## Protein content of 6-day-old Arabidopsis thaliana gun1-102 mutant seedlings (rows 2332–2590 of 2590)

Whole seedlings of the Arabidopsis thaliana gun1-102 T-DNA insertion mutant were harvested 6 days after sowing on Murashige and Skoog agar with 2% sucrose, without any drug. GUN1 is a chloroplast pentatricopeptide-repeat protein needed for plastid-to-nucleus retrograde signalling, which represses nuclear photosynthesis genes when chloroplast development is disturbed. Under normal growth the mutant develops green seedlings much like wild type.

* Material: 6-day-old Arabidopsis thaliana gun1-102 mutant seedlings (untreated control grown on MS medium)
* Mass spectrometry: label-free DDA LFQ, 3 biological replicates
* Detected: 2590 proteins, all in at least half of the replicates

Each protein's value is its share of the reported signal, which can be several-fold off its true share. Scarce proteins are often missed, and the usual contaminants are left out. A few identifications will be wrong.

| gene | accession | protein | abundance (ppm) | found in |
| --- | --- | --- | --- | --- |
| At1g01630 | Q9LQ96 | Polyphosphoinositide binding protein, putative | 18 | 3/3 |
| MEE13.8 | F4K1G7 | P-loop containing nucleoside triphosphate hydrolases superfamily protein | 18 | 3/3 |
| LHCB4.3 | Q9S7W1 | Chlorophyll a-b binding protein CP29.3, chloroplastic | 18 | 3/3 |
| NOT11 | F4JWN4 | CCR4-NOT transcription complex subunit 11 | 17 | 2/3 |
| TPR10 | F4J4V4 | Ankyrin repeat family protein | 17 | 3/3 |
| At2g30170 | O64730 | Probable protein phosphatase 2C 26 | 17 | 2/3 |
| GB210 | F4KHD8 | Nuclear pore complex protein GP210 | 17 | 3/3 |
| FHY | Q84MD8 | Bifunctional riboflavin kinase/FMN phosphatase | 17 | 2/3 |
| SCPL29 | Q949Q7 | Serine carboxypeptidase-like 29 | 17 | 2/3 |
| At4g28706 | Q944J2 | At4g29227 | 17 | 2/3 |
| FAX2 | Q94A32 | Protein FATTY ACID EXPORT 2, chloroplastic | 17 | 3/3 |
| PDX12 | Q9ZNR6 | Pyridoxal 5'-phosphate synthase-like subunit PDX1.2 | 17 | 2/3 |
| RTNLB3 | Q9SH59 | Reticulon-like protein B3 | 17 | 3/3 |
| COG6 | Q6NMI3 | Conserved oligomeric Golgi complex subunit 6 | 17 | 2/3 |
| SFR2 | Q93Y07 | Galactolipid galactosyltransferase SFR2, chloroplastic | 17 | 2/3 |
| At2g33840 | Q8S9J2 | Tyrosine--tRNA ligase 1, cytoplasmic | 17 | 2/3 |
| GH3.15 | Q8GZ29 | Indole-3-acetic acid-amido synthetase GH3.15 | 17 | 2/3 |
| NPSN13 | Q9LRP1 | Novel plant SNARE 13 | 17 | 2/3 |
| SNF4 | Q944A6 | Sucrose nonfermenting 4-like protein | 17 | 2/3 |
| MPC4 | O49636 | Mitochondrial pyruvate carrier 4 | 17 | 2/3 |
| At4g31480 | Q9SV21 | Coatomer subunit beta-1 | 17 | 2/3 |
| HPAT1 | Q8W4E6 | Hydroxyproline O-arabinosyltransferase 1 | 17 | 3/3 |
| FTSH3/FTSH10 | Q84WU8 | ATP-dependent zinc metalloprotease FTSH 3, mitochondrial | 17 | 2/3 |
| PECT1 | Q9ZVI9 | Ethanolamine-phosphate cytidylyltransferase | 16 | 2/3 |
| BRO1 | F4HXZ1 | Vacuolar-sorting protein BRO1 | 16 | 2/3 |
| RH7 | Q39189 | DEAD-box ATP-dependent RNA helicase 7 | 16 | 2/3 |
| At5g14450 | Q9LY84 | GDSL esterase/lipase At5g14450 | 16 | 3/3 |
| At1g27190 | O04567 | Probable inactive receptor kinase At1g27190 | 16 | 2/3 |
| MDN11.10 | Q9FI36 | 2-oxoglutarate (2OG) and Fe(II)-dependent oxygenase superfamily protein | 16 | 2/3 |
| RRA3 | Q9LN62 | Arabinosyltransferase RRA3 | 16 | 3/3 |
| DRP3B | Q8LFT2 | Dynamin-related protein 3B | 16 | 2/3 |
| RABE1A | O24466 | Ras-related protein RABE1a | 16 | 3/3 |
| FKBP17-2 | Q9LDY5 | Peptidyl-prolyl cis-trans isomerase FKBP17-2, chloroplastic | 16 | 2/3 |
| ACA2 | O81108 | Calcium-transporting ATPase 2, plasma membrane-type | 16 | 2/3 |
| TET3 | Q9M1E7 | Tetraspanin-3 | 16 | 2/3 |
| FIS1A | Q9M1J1 | Mitochondrial fission 1 protein A | 16 | 3/3 |
| OTU1 | Q8LG98 | OVARIAN TUMOR DOMAIN-containing deubiquitinating enzyme 1 | 16 | 3/3 |
| URH2 | Q8LAC4 | Probable uridine nucleosidase 2 | 16 | 2/3 |
| At1g59960 | Q9SXC0 | NAD(P)-linked oxidoreductase superfamily protein | 16 | 3/3 |
| PKP3 | Q93Z53 | Plastidial pyruvate kinase 3, chloroplastic | 16 | 2/3 |
| At5g11680 | Q9LYG2 | Classical AGP protein | 16 | 3/3 |
| ATGLSA1 | F4J6A8 | DnaJ and Myb-like DNA-binding domain-containing protein | 16 | 2/3 |
| AMI1 | Q9FR37 | Amidase 1 | 16 | 2/3 |
| At2g38710 | Q9ZVJ2 | Uncharacterized protein At2g38710 | 16 | 2/3 |
| At1g77060 | O49290 | Carboxyvinyl-carboxyphosphonate phosphorylmutase, chloroplastic | 16 | 2/3 |
| AGD5 | Q9FL69 | ADP-ribosylation factor GTPase-activating protein AGD5 | 16 | 2/3 |
| At3g04830 | Q93WC8 | ER membrane protein complex subunit 2 | 16 | 2/3 |
| RBP47B' | Q8VXZ9 | Polyadenylate-binding protein RBP47B' | 16 | 3/3 |
| GLXI-LIKE | Q9LTR8 | At5g57040 | 16 | 2/3 |
| F27H5_130 | Q9LY31 | Palmitoyl-protein thioesterase 1 | 16 | 2/3 |
| GH3.17 | Q9FZ87 | Indole-3-acetic acid-amido synthetase GH3.17 | 16 | 2/3 |
| SBTI1.1 | Q84WS0 | Subtilisin-like protease SBT1.1 | 15 | 2/3 |
| FATA2 | Q9SV64 | Oleoyl-acyl carrier protein thioesterase 2, chloroplastic | 15 | 3/3 |
| CYP86A2 | O23066 | Cytochrome P450 86A2 | 15 | 3/3 |
| BGAL4 | Q9SCV8 | Beta-galactosidase 4 | 15 | 3/3 |
| PER42 | Q9SB81 | Peroxidase 42 | 15 | 2/3 |
| RABA1A | P28185 | Ras-related protein RABA1a | 15 | 2/3 |
| WLIM2B | Q9M047 | LIM domain-containing protein WLIM2b | 15 | 3/3 |
| ECH2 | Q8VYI3 | Enoyl-CoA hydratase 2, peroxisomal | 15 | 2/3 |
| F17A17.6 | Q9S7W4 | thiohydroximate-O-sulfate sulfate/sulfur-lyase (nitrile-forming) | 15 | 2/3 |
| F20M13.250 | Q9SZP6 | AT4g38690/F20M13_250 | 15 | 3/3 |
| At2g39795 | Q8W487 | Uncharacterized protein At2g39795, mitochondrial | 15 | 2/3 |
| T1B9.26 | Q9SFT9 | PPPDE putative thiol peptidase family protein | 15 | 2/3 |
| BIG2 | Q9LZX8 | Brefeldin A-inhibited guanine nucleotide-exchange protein 2 | 15 | 3/3 |
| LCB1 | Q94IB8 | Long chain base biosynthesis protein 1 | 15 | 3/3 |
| FKBP20-2 | Q0WRJ7 | Peptidyl-prolyl cis-trans isomerase FKBP20-2, chloroplastic | 15 | 2/3 |
| MFB13.23 | Q9FLK9 | Cf-5 disease resistance protein-like | 15 | 2/3 |
| At2g26230 | O04420 | Uricase | 15 | 3/3 |
| JAL41 | Q9FGC5 | Jacalin-related lectin 41 | 14 | 2/3 |
| PPOX2 | Q8S9J1 | Protoporphyrinogen oxidase 2, chloroplastic/mitochondrial | 14 | 2/3 |
| AHP2 | Q9ZNV8 | Histidine-containing phosphotransfer protein 2 | 14 | 3/3 |
| DSK2B | Q9SII8 | Ubiquitin domain-containing protein DSK2b | 14 | 2/3 |
| At1g71840 | Q8RXQ4 | Transducin family protein / WD-40 repeat family protein | 14 | 3/3 |
| KTI4 | Q8RXD5 | Kunitz trypsin inhibitor 4 | 14 | 3/3 |
| At4g31140 | Q9M088 | Glucan endo-1,3-beta-glucosidase 5 | 14 | 3/3 |
| PPD4 | O49292 | PsbP domain-containing protein 4, chloroplastic | 14 | 2/3 |
| At2g34970 | O64760 | Translation initiation factor eIF2B subunit epsilon | 14 | 2/3 |
| TAT | Q9LVY1 | Tyrosine aminotransferase | 14 | 2/3 |
| ETFA | Q9C6I6 | Electron transfer flavoprotein subunit alpha, mitochondrial | 14 | 2/3 |
| DPE1 | Q9LV91 | 4-alpha-glucanotransferase DPE1, chloroplastic/amyloplastic | 14 | 3/3 |
| NUP93A | O22224 | Nuclear pore complex protein NUP93A | 14 | 3/3 |
| ATMRK1 | O22100 | non-specific serine/threonine protein kinase | 14 | 2/3 |
| KING1 | Q8LBB2 | SNF1-related protein kinase regulatory subunit gamma-1 | 14 | 2/3 |
| PER37 | Q9LDN9 | Peroxidase 37 | 14 | 2/3 |
| MSRB5 | Q9ZS91 | Peptide methionine sulfoxide reductase B5 | 14 | 2/3 |
| APY2 | Q9SPM5 | Apyrase 2 | 14 | 3/3 |
| RTNLB4 | Q9FFS0 | Reticulon-like protein B4 | 14 | 3/3 |
| PCAP2 | Q9LU05 | Plasma membrane-associated cation-binding protein 2 | 14 | 2/3 |
| LQY1 | Q8GSJ6 | Protein disulfide-isomerase LQY1, chloroplastic | 14 | 2/3 |
| GHS1 | Q9LI88 | Ribosomal protein S21 family protein | 14 | 2/3 |
| PUX5 | Q7Y175 | Plant UBX domain-containing protein 5 | 14 | 2/3 |
| AGD6 | Q9M354 | Probable ADP-ribosylation factor GTPase-activating protein AGD6 | 14 | 2/3 |
| PPR336 | Q8LE47 | Small ribosomal subunit protein mS86 (rPPR1) | 14 | 3/3 |
| NCBP | Q9FK59 | Eukaryotic translation initiation factor NCBP | 14 | 2/3 |
| PNSL2 | Q9XI73 | Photosynthetic NDH subunit of lumenal location 2, chloroplastic | 14 | 2/3 |
| At2g45060 | Q94AZ5 | Alanine-tRNA ligase | 13 | 2/3 |
| MJK13.14 | Q9LDK1 | AT3g15480/MJK13_14 | 13 | 3/3 |
| SESA5 | Q9FH31 | 2S seed storage protein 5 | 13 | 3/3 |
| At5g03900 | Q8GW20 | Uncharacterized protein At5g03900, chloroplastic | 13 | 2/3 |
| LPAT2 | Q8LG50 | 1-acyl-sn-glycerol-3-phosphate acyltransferase 2 | 13 | 2/3 |
| PNSL4 | Q9SCY3 | Photosynthetic NDH subunit of lumenal location 4, chloroplastic | 13 | 2/3 |
| RH14 | Q8H136 | DEAD-box ATP-dependent RNA helicase 14 | 13 | 2/3 |
| LTPG11 | Q9ZQI8 | Non-specific lipid transfer protein GPI-anchored 11 | 13 | 2/3 |
| AXX17_At1g71650 | A0A178WF82 | Uncharacterized protein | 13 | 2/3 |
| HSP90-3 | P51818 | Heat shock protein 90-3 | 13 | 2/3 |
| At1g27530 | Q9SXC8 | Ubiquitin-fold modifier-conjugating enzyme 1 | 13 | 2/3 |
| PDE327 | F4JQE2 | FAD/NAD(P)-binding oxidoreductase family protein | 13 | 3/3 |
| At3g53970 | Q9M330 | Probable proteasome inhibitor | 13 | 2/3 |
| RH47 | Q8W4E1 | DEAD-box ATP-dependent RNA helicase 47, mitochondrial | 13 | 2/3 |
| SYP121 | Q9ZSD4 | Syntaxin-121 | 12 | 2/3 |
| CPSF73-I | Q9C952 | Cleavage and polyadenylation specificity factor subunit 3-I | 12 | 3/3 |
| AP22.96 | Q94K11 | Alpha/beta-Hydrolases superfamily protein | 12 | 2/3 |
| PNSB2 | Q94AQ8 | Photosynthetic NDH subunit of subcomplex B 2, chloroplastic | 12 | 2/3 |
| At5g03660 | F4KGP6 | Transcriptional activator (DUF662) | 12 | 2/3 |
| At1g26460 | Q9FZD1 | Pentatricopeptide repeat-containing protein At1g26460, mitochondrial | 12 | 2/3 |
| At5g15980 | Q8LPF1 | Small ribosomal subunit protein mS81 (rPPR8) | 12 | 3/3 |
| PDS5C | Q8GUP3 | Sister chromatid cohesion protein PDS5 homolog C | 12 | 3/3 |
| At5g16730 | Q9LFE4 | WEB family protein At5g16730, chloroplastic | 12 | 2/3 |
| CSN7 | Q94JU3 | COP9 signalosome complex subunit 7 | 12 | 2/3 |
| LSF2 | Q9SRK5 | Phosphoglucan phosphatase LSF2, chloroplastic | 12 | 2/3 |
| WDL5 | Q94C48 | Protein WVD2-like 5 | 12 | 2/3 |
| At2g03640 | Q8GW56 | At2g03640 | 12 | 2/3 |
| At1g15730 | Q9LMR1 | At1g15730/F7H2_7 | 12 | 2/3 |
| WDR12 | Q9LF27 | Ribosome biogenesis protein WDR12 homolog | 12 | 2/3 |
| BCA5 | Q94CE3 | Beta carbonic anhydrase 5, chloroplastic | 12 | 2/3 |
| SRC2 | O04023 | Protein SRC2 homolog | 12 | 2/3 |
| COG1 | Q9FFF3 | Conserved oligomeric Golgi complex subunit 1 | 12 | 2/3 |
| TRM4B | Q8L601 | S-adenosyl-L-methionine-dependent methyltransferases superfamily protein | 12 | 2/3 |
| MNB8.13 | Q9LVU5 | Large ribosomal subunit protein bL9c | 11 | 2/3 |
| TAF15B | Q94KD0 | Transcription initiation factor TFIID subunit 15b | 11 | 3/3 |
| At1g28580 | Q9FXJ2 | GDSL esterase/lipase At1g28580 | 11 | 2/3 |
| SEC13A | Q9SRI1 | Protein transport protein SEC13 homolog A | 11 | 2/3 |
| TRPA1 | O22765 | Tryptophan synthase alpha chain | 11 | 2/3 |
| At5g19680 | Q84WJ9 | Protein phosphatase 1 regulatory inhibitor subunit PPP1R7 homolog | 11 | 2/3 |
| CYP71B2 | O65788 | Cytochrome P450 71B2 | 11 | 2/3 |
| MEFG1/MEFG2 | Q9C641 | Elongation factor G-1, mitochondrial | 11 | 2/3 |
| At1g75220 | Q9FRL3 | Sugar transporter ERD6-like 6 | 11 | 2/3 |
| At2g44760 | F4IV18 | Dihydroorotate dehydrogenase (DUF3598) | 11 | 2/3 |
| EXPA6 | Q38865 | Expansin-A6 | 11 | 2/3 |
| AGM2 | Q9FYG0 | Arabinogalactan O-methyltransferase 2 | 11 | 2/3 |
| LTP8 | Q9ZPW9 | Non-specific lipid-transfer protein 8 | 11 | 3/3 |
| LACS7 | Q8LKS5 | Long chain acyl-CoA synthetase 7, peroxisomal | 11 | 2/3 |
| MTG10.17 | Q9FIS4 | ATP-dependent Clp protease ATP-binding subunit | 11 | 2/3 |
| VSP3 | Q9M0F5 | Acid phosphatase-like protein | 11 | 2/3 |
| EIF4B1 | Q9LIN5 | Eukaryotic translation initiation factor 4B1 | 11 | 2/3 |
| RBP45A | Q9FPJ8 | Polyadenylate-binding protein RBP45A | 11 | 2/3 |
| CGR3 | Q0WPN7 | Probable pectin methylesterase CGR3 | 11 | 3/3 |
| MAMYB | Q9ASQ2 | Transcription factor MAMYB | 11 | 3/3 |
| RPL26B | Q9FJX2 | Large ribosomal subunit protein uL24y | 11 | 2/3 |
| FKBP53 | Q93ZG9 | Peptidyl-prolyl cis-trans isomerase FKBP53 | 11 | 2/3 |
| At3g06610 | Q9C901 | DNA-binding enhancer protein-like protein | 10 | 2/3 |
| At1g76200 | Q8LDK3 | NADH dehydrogenase [ubiquinone] 1 beta subcomplex subunit 2 | 10 | 3/3 |
| BCCP2 | Q9LLC1 | Biotin carboxyl carrier protein of acetyl-CoA carboxylase 2, chloroplastic | 10 | 2/3 |
| BGLU26 | O64883 | Beta-glucosidase 26, peroxisomal | 10 | 2/3 |
| At1g49975 | Q8LFL5 | At1g49975 | 10 | 3/3 |
| At1g15810 | Q9LMQ3 | Small ribosomal subunit protein uS15c | 10 | 2/3 |
| GSNAP | Q9SPE5 | Gamma-soluble NSF attachment protein | 10 | 2/3 |
| SS4 | Q0WVX5 | Probable starch synthase 4, chloroplastic/amyloplastic | 10 | 2/3 |
| At3g46100 | O82413 | Histidine--tRNA ligase, chloroplastic/mitochondrial | 10 | 2/3 |
| OBGL | Q8L7L0 | GTP-binding protein OBGC, chloroplastic | 10 | 2/3 |
| At2g41950/T6D20.6 | Q84WX6 | Uncharacterized protein At2g41950/T6D20.6 | 9.9 | 2/3 |
| MUD21.12 | Q9FKZ4 | Ribosomal protein L25/Gln-tRNA synthetase, anti-codon-binding domain-containing protein | 9.9 | 2/3 |
| At5g05670 | Q0WRZ7 | Signal recognition particle receptor subunit beta | 9.9 | 2/3 |
| FHY1 | Q84VZ1 | Flavin mononucleotide hydrolase 1, chloroplatic | 9.9 | 3/3 |
| At1g26170 | F4IE40 | ARM repeat superfamily protein | 9.9 | 2/3 |
| RH21 | P93008 | DEAD-box ATP-dependent RNA helicase 21 | 9.9 | 2/3 |
| RABD2A | P28188 | Ras-related protein RABD2a | 9.8 | 2/3 |
| At4g07390 | Q8VY63 | Mannose-P-dolichol utilization defect 1 protein homolog 2 | 9.8 | 2/3 |
| BETAC-AD | O81742 | Beta-adaptin-like protein C | 9.8 | 2/3 |
| T32M21_20 | Q9LZ83 | At5g04420 | 9.7 | 3/3 |
| ATEH1 | Q9LM78 | Calcium-binding EF hand family protein | 9.6 | 3/3 |
| At4g25730 | Q9SW10 | Putative rRNA methyltransferase | 9.6 | 2/3 |
| IQD2 | Q93ZH7 | Protein IQ-DOMAIN 2 | 9.5 | 2/3 |
| ITPK1 | Q9SBA5 | Inositol-tetrakisphosphate 1-kinase 1 | 9.5 | 2/3 |
| WLIN2A | O04193 | LIM domain-containing protein WLIM2a | 9.4 | 2/3 |
| At1g16560 | Q8RWP5 | Post-GPI attachment to proteins factor 3 | 9.3 | 2/3 |
| NBP35 | Q8H1Q2 | Cytosolic Fe-S cluster assembly factor NBP35 | 9.3 | 2/3 |
| APUM1/APUM3/APUM2 | Q9ZW07 | Pumilio homolog 1 | 9.3 | 2/3 |
| ARP7 | Q8L4Y5 | Actin-related protein 7 | 9.3 | 2/3 |
| At1g13440 | Q56WJ4 | glyceraldehyde-3-phosphate dehydrogenase (phosphorylating) | 9.2 | 2/3 |
| AXX17_At1g58000 | A0A178WCF3 | Glutaredoxin domain-containing protein | 9.1 | 2/3 |
| AIR9 | F4IIU4 | 187-kDa microtubule-associated protein AIR9 | 9.1 | 2/3 |
| TS2 | Q9SSP5 | Threonine synthase 2, chloroplastic | 9 | 2/3 |
| CAX1 | Q39253 | Vacuolar cation/proton exchanger 1 | 9 | 3/3 |
| At5g44310 | Q3E8H9 | Late embryogenesis abundant protein (LEA) family protein | 9 | 3/3 |
| AGO4 | Q9ZVD5 | Protein argonaute 4 | 8.9 | 2/3 |
| COG2 | F4JRR1 | Conserved oligomeric Golgi complex subunit 2 | 8.9 | 2/3 |
| RZ1A | Q9LIN3 | Glycine-rich RNA-binding protein RZ1A | 8.8 | 2/3 |
| At2g20020 | Q9SL79 | CRS2-associated factor 1, chloroplastic | 8.8 | 2/3 |
| MOB1A/MOB1B | Q9FHI1 | MOB kinase activator-like 1A | 8.8 | 2/3 |
| At1g65220 | Q93ZY6 | ARM repeat superfamily protein | 8.7 | 2/3 |
| CYP706A5 | Q9STI0 | At4g12310 | 8.7 | 2/3 |
| PFD1 | Q94AF7 | Prefoldin subunit 1 | 8.7 | 2/3 |
| MNC6.16 | Q93XY1 | At5g53620 | 8.6 | 2/3 |
| F20D10.340 | Q9SZM2 | N-acyl-aliphatic-L-amino acid amidohydrolase | 8.6 | 2/3 |
| OPR3 | Q9FUP0 | 12-oxophytodienoate reductase 3 | 8.5 | 3/3 |
| UBC35 | Q94A97 | Ubiquitin-conjugating enzyme E2 35 | 8.4 | 3/3 |
| ALY4 | Q6NQ72 | THO complex subunit 4D | 8.3 | 2/3 |
| NLP2 | Q94JV5 | Deaminated glutathione amidase, chloroplastic/cytosolic | 8.2 | 2/3 |
| RH39 | Q56X76 | DEAD-box ATP-dependent RNA helicase 39 | 8.2 | 2/3 |
| PBB2 | Q7DLS1 | Proteasome subunit beta type-7-B | 8.2 | 3/3 |
| COV1/LCV1 | F4IUE7 | Protein CONTINUOUS VASCULAR RING 1 | 8.1 | 2/3 |
| MS3 | Q0WNZ5 | 5-methyltetrahydropteroyltriglutamate--homocysteine methyltransferase 3, chloroplastic | 7.9 | 2/3 |
| At5g58110 | Q9FGT3 | AT5g58110/k21l19_90 | 7.8 | 2/3 |
| MES3 | O80477 | Methylesterase 3 | 7.7 | 2/3 |
| SAE2 | Q9SJT1 | SUMO-activating enzyme subunit 2 | 7.7 | 2/3 |
| At2g37990 | Q9SH88 | Ribosome biogenesis regulatory protein homolog | 7.7 | 3/3 |
| PHT1-2/PHT1-1/PHT1-3 | Q96243 | Probable inorganic phosphate transporter 1-2 | 7.7 | 2/3 |
| PAL3 | P45725 | Phenylalanine ammonia-lyase 3 | 7.7 | 2/3 |
| KAI2 | Q9SZU7 | Probable esterase KAI2 | 7.5 | 2/3 |
| NUP98A | Q8RY25 | Nuclear pore complex protein NUP98A | 7.4 | 2/3 |
| TOC132 | Q9SLF3 | Translocase of chloroplast 132, chloroplastic | 7.4 | 2/3 |
| PUX7 | Q94JZ8 | Plant UBX domain-containing protein 7 | 7.3 | 2/3 |
| AHP3 | Q9SAZ5 | Histidine-containing phosphotransfer protein 3 | 7.3 | 2/3 |
| ABR | Q9M892 | AT3g02480/F16B3_11 | 7.2 | 2/3 |
| At5g15640 | Q949U9 | Mitochondrial substrate carrier family protein | 7.2 | 2/3 |
| SBP3 | Q9LK38 | Selenium-binding protein 3 | 7.1 | 2/3 |
| ECA2 | O23087 | Calcium-transporting ATPase 2, endoplasmic reticulum-type | 6.9 | 2/3 |
| RGTA1 | Q8VYB7 | Geranylgeranyl transferase type-2 subunit alpha 1 | 6.9 | 2/3 |
| T14E10_10 | Q9M1I3 | beta-galactosidase | 6.9 | 2/3 |
| At3g45310 | Q8RWQ9 | Thiol protease aleurain-like | 6.9 | 2/3 |
| SYNC3 | Q9SSK1 | Asparagine--tRNA ligase, cytoplasmic 3 | 6.8 | 2/3 |
| RBX1A | Q940X7 | RING-box protein 1a | 6.7 | 2/3 |
| VPS33 | Q94KJ7 | Vacuolar protein-sorting-associated protein 33 homolog | 6.7 | 2/3 |
| CYP71B5 | O65784 | Cytochrome P450 71B5 | 6.6 | 3/3 |
| CYP71B6 | O65787 | Cytochrome P450 71B6 | 6.5 | 2/3 |
| LTL1 | Q9M8Y5 | GDSL esterase/lipase LTL1 | 6.5 | 2/3 |
| AAE13 | Q8H151 | Malonate--CoA ligase | 6.5 | 2/3 |
| At3g01800 | Q6NQM0 | Ribosome-recycling factor, chloroplastic | 6.4 | 2/3 |
| lea32 | Q9ZRT9 | LEA | 6.2 | 2/3 |
| BGAL9 | Q9SCV3 | Beta-galactosidase 9 | 6 | 2/3 |
| PUMY | Q84K35 | Pseudouridine-5'-phosphate glycosidase | 5.9 | 2/3 |
| T20N10_10 | Q9LXT5 | Ribosomal protein L1p/L10e family | 5.8 | 2/3 |
| At2g32600 | O80897 | At2g32600/T26B15.16 | 5.7 | 2/3 |
| IMP1B | Q84VZ6 | Mitochondrial ATP-independent inner membrane protease subunit 2 | 5.6 | 2/3 |
| DRT100 | Q00874 | DNA damage-repair/toleration protein DRT100 | 5.3 | 2/3 |
| F12E4_190 | Q94EY8 | FAD synthase | 5.3 | 2/3 |
| At1g60990 | Q681Y3 | Putative transferase At1g60990, chloroplastic | 5.3 | 2/3 |
| At3g11800 | Q94AI8 | Expp1 protein | 5.3 | 2/3 |
| At1g44820 | Q9C6Y8 | Aminoacylase-1 | 5.2 | 2/3 |
| F8L15_180 | Q9FT90 | Uncharacterized protein F8L15_180 | 5.1 | 2/3 |
| ABC1K1 | Q8RWG1 | Protein ACTIVITY OF BC1 COMPLEX KINASE 1, chloroplastic | 5 | 2/3 |
| At4g33550 | O81872 | Bifunctional inhibitor/lipid-transfer protein/seed storage 2S albumin superfamily protein | 4.8 | 2/3 |
| MRG7.18 | Q94JY7 | Uncharacterized protein At5g18230 | 4.6 | 2/3 |
| At1g75560 | Q8GXC5 | DNA-binding protein | 4.6 | 2/3 |
| IQD29 | A0A1P8B0B7 | Protein IQ-DOMAIN 29 | 3.5 | 2/3 |
| MEB1 | Q8W4P8 | Membrane protein of ER body 1 | 3.1 | 2/3 |
| At1g19530 | Q93WK6 | DNA polymerase epsilon catalytic subunit A | 2.8 | 2/3 |
| CKL8/CKL13 | Q9LSX4 | Casein kinase 1-like protein 8 | 2.7 | 2/3 |
| At1g65030 | Q8H177 | Uncharacterized protein At1g65030 | 2.5 | 2/3 |
| AXX17_At5g07630 | A0A178U925 | HXXXD-type acyl-transferase family protein | 2.4 | 3/3 |
| At1g64330 | Q9C7V7 | At1g64330 | 2.2 | 2/3 |
| HMGB3/HMGB2 | P93047 | High mobility group B protein 3 | 2 | 3/3 |
| At1g30470 | F4I6B4 | SIT4 phosphatase-associated family protein | 1.8 | 2/3 |
| SGR6 | F4IP13 | Protein SHOOT GRAVITROPISM 6 | 1.7 | 2/3 |
| CASP | Q9LS42 | Protein CASP | 1.6 | 2/3 |
| At4g12770/AUXI1 | Q0WQ57 | Auxilin-related protein 2 | 1.5 | 2/3 |
| At1g58280 | F4IBB2 | Phosphoglycerate mutase-like protein 2 | 1.4 | 3/3 |
| At4g00585 | Q8VZT9 | Transmembrane protein | 0.66 | 2/3 |